**Monoethyl phthalate**

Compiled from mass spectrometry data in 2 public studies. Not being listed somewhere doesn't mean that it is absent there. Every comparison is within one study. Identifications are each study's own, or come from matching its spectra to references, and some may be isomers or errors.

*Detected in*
urine (Homo sapiens) [1 study]
blood (Homo sapiens) [1 study]
blood plasma (Homo sapiens) [1 study]